Ergothioneine

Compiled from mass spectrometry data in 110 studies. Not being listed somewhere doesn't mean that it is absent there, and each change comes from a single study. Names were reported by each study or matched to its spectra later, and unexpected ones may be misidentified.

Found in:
blood plasma (Homo sapiens)  14 studies
liver (Mus musculus)  9 studies
blood serum (Mus musculus)  9 studies
blood serum (Homo sapiens)  6 studies
lung (Mus musculus)  5 studies
brain (Mus musculus)  5 studies
heart (Mus musculus)  4 studies
cecal contents (Mus musculus)  4 studies
blood plasma (Mus musculus)  3 studies
skeletal muscle (Bos taurus)  2 studies
A549 cells (Homo sapiens)  2 studies
red blood cells (Homo sapiens)  2 studies
liver (Homo sapiens)  2 studies
cerebrospinal fluid (Homo sapiens)  2 studies
kidney (Mus musculus)  2 studies
blood (Mus musculus)  2 studies
colon contents (Mus musculus)  2 studies
liver (Rattus norvegicus)  2 studies
right ventricle (Rattus norvegicus)  2 studies
stromatolite (microbial community)  2 studies
edible part (Allium cepa)  1 study
edible part (Allium sativum)  1 study
cultured cells (Amycolatopsis japonicum)  1 study
whole animal (Aphaenogaster picea)  1 study
cultured cells (Calothrix sp.)  1 study
cultured cells (Chlorogloeopsis fritschii)  1 study
edible part (Cicer arietinum)  1 study
edible part (Daucus carota)  1 study
cultured cells (Desmonostoc sp. PCC 7906)  1 study
cultured cells (Fischerella muscicola)  1 study
edible part (Glycine max)  1 study
latex (Hevea brasiliensis)  1 study
peripheral blood myeloid cells (Homo sapiens)  1 study
feces (Homo sapiens)  1 study
scalp (Homo sapiens)  1 study
prostate (Homo sapiens)  1 study
breast milk (Homo sapiens)  1 study
blood serum (Homo sapiens with Plasmodium falciparum)  1 study
platelets (Homo sapiens)  1 study
neutrophils (Homo sapiens)  1 study
fallopian tube epithelial cells (Homo sapiens)  1 study
ovarian cancer cells (Homo sapiens)  1 study
A549 cells (Homo sapiens with Rickettsia parkeri)  1 study
urine (Homo sapiens)  1 study
clear cell renal cell carcinoma (Homo sapiens)  1 study
kidney (Homo sapiens)  1 study
143B cells (Homo sapiens)  1 study
143B cells (Homo sapiens with Saccharomyces cerevisiae)  1 study
several tissues (Marchantia polymorpha)  1 study
cultured cells (Mastigocladus laminosus)  1 study
liver (Mesocricetus auratus)  1 study
spleen (Mesocricetus auratus)  1 study
retina (Mus musculus)  1 study
duodenum content (Mus musculus)  1 study
small intestinal content (Mus musculus)  1 study
spleen (Mus musculus)  1 study
trachea (Mus musculus)  1 study
placenta (Mus musculus)  1 study
brown adipose tissue (Mus musculus)  1 study
duodenum (Mus musculus)  1 study
esophagus (Mus musculus)  1 study
gallbladder (Mus musculus)  1 study
ileum (Mus musculus)  1 study
jejunum (Mus musculus)  1 study
pancreas (Mus musculus)  1 study
adrenal gland (Mus musculus)  1 study
urinary bladder (Mus musculus)  1 study
ovary (Mus musculus)  1 study
cervix (Mus musculus)  1 study
uterus (Mus musculus)  1 study
vagina (Mus musculus)  1 study
bone marrow (Mus musculus)  1 study
hindbrain (Mus musculus)  1 study
cecal contents (Mus musculus with Clostridioides difficile)  1 study
feces (Mus musculus)  1 study
blood plasma (Mus musculus with Plasmodium chabaudi)  1 study
macrophages (Mus musculus)  1 study
macrophages (Mus musculus with Homo sapiens)  1 study
cecum (Mus musculus with Escherichia coli)  1 study
cecum (Mus musculus)  1 study
tumor-infiltrating neutrophils (Mus musculus)  1 study
spleen B cells (Mus musculus)  1 study
lung airways (Mus musculus)  1 study
cecal contents (Mus musculus with Eggerthella lenta)  1 study
large intestine contents (Mus musculus)  1 study
large intestine contents (Mus musculus with Eggerthella lenta)  1 study
small intestine contents (Mus musculus)  1 study
small intestine contents (Mus musculus with Eggerthella lenta)  1 study
cultured kidney cells (Mus musculus)  1 study
colon mucosa (Mus musculus)  1 study
cortex (Mus musculus)  1 study
hippocampus (Mus musculus)  1 study
stomach contents (Mus musculus)  1 study
proximal small intestine contents (Mus musculus)  1 study
mid small intestine contents (Mus musculus)  1 study
distal small intestine contents (Mus musculus)  1 study
white adipose tissue (Mus musculus)  1 study
bronchoalveolar lavage fluid (Mus musculus)  1 study
gastrocnemius muscle (Mus musculus)  1 study
red blood cells (Mus musculus)  1 study
cultured cells (Nodularia sphaerocarpa)  1 study
cultured cells (Nostoc punctiforme)  1 study
edible part (Phaseolus vulgaris)  1 study
red blood cells (Plasmodium falciparum with Homo sapiens)  1 study
cultured cells (Pleurocapsa sp. PCC 7327)  1 study
blood serum (Rattus norvegicus)  1 study
hippocampus (Rattus norvegicus)  1 study
blood plasma (Rattus norvegicus)  1 study
adult female worms (Schistosoma mansoni)  1 study
plant tissue (Selaginella moellendorffii)  1 study
cultured cells (Stanieria cyanosphaera)  1 study
cultured cells (Streptomyces pratensis)  1 study
cultured cells (Synechococcus sp. PCC 7502)  1 study
cultured cells (Trichormus variabilis)  1 study
edible part (Zea mays)  1 study
sewage sludge (microbial community)  1 study
stromatolite mat (microbial community)  1 study

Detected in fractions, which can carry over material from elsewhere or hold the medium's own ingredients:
breast milk, fat fraction (Homo sapiens)  1 study
breast milk, skim fraction (Homo sapiens)  1 study

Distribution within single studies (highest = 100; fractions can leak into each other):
Mus musculus: cerebellum 100, medulla 59, pons 43, midbrain 41, down to hippocampus 21

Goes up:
antibiotic cocktail vs normal drinking water, both exposed to air [serum of adult male C57BL/6J mice]: 1.9-fold (n=7)
24 h after C. difficile challenge vs before challenge [cecal content of cefoperazone-treated adult C57BL/6 mice]: 2.2-fold (n=7)
30 h after C. difficile challenge vs before challenge [cecal content of cefoperazone-treated adult C57BL/6 mice]: 7.6-fold (n=7)
high-dose P-SSP7 infection vs no virus, 36 h [non-axenic Prochlorococcus MED4 cultures with associated heterotrophic bacteria]: 2.3-fold (n=3)
high-dose P-SSP7 infection vs no virus, 48 h [non-axenic Prochlorococcus MED4 cultures with associated heterotrophic bacteria]: 2.2-fold (n=3)
house dust mite sensitization vs saline, filtered air [microdissected lung airways of adult female BALB/c mice]: 1.8-fold (n=8)
house dust mite sensitization vs saline, filtered air [microdissected lung airways of adult male BALB/c mice]: 1.7-fold (n=8)

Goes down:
Crohn disease vs non-IBD controls [serum of adult people]: 2.1-fold (n=20)
ulcerative colitis vs non-IBD controls [serum of adult people]: 3.1-fold (n=20)
STZ plus high-fat diet (STAM) vs control at 10 weeks of age [serum of male C57BL/6 STAM-model mice at 10 weeks of age]: 2.6-fold (n=5)
cholelithiasis with Liver-Gallbladder Damp-Heat syndrome vs healthy [serum of adults with cholelithiasis vs serum of adults]: 1.9-fold (n=28)
amoxicillin vs vehicle [luminal contents of the cecum of C57BL/6 mice]: 5.4-fold (n=6)
amoxicillin vs vehicle [luminal contents of the colon of C57BL/6 mice]: 4.2-fold (n=5)
atovaquone vs DMSO [trophozoite-stage Plasmodium falciparum 3D7 parasites in cultured human red blood cells]: 1.9-fold (n=4)
amoxicillin vs vehicle [luminal contents of the distal small intestine of C57BL/6 mice]: 2.1-fold (n=6)
ozone vs air, both on control water [lung tissue of adult male C57BL/6J mice]: 1.8-fold (n=8)
ozone vs air, both on antibiotic water [lung tissue of adult male C57BL/6J mice]: 1.7-fold (n=7)
Prdx2 knockout vs wild type, biotin-negative cells at 15 days [red blood cells of adult male C57BL/6 mice]: 1.8-fold (n=4)
Prdx2 knockout vs wild type, biotin-labelled cells at 8 days [red blood cells of adult male C57BL/6 mice]: 2.3-fold (n=4)
Prdx2 knockout vs wild type, biotin-labelled cells at 15 days [red blood cells of adult male C57BL/6 mice]: 3.8-fold (n=4)
Prdx2 knockout vs wild type, biotin-labelled cells at 20 days [red blood cells of adult male C57BL/6 mice]: 2.6-fold (n=4); this study has 2 more such comparisons

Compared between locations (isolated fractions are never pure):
cerebellum vs cerebral cortex, both 16 weeks old [Mus musculus]: 3.5-fold higher (n=16)
cerebellum vs cerebral cortex [brain regions of 92-week-old wild-type C57BL/6N mice]: 3.1-fold higher (n=16)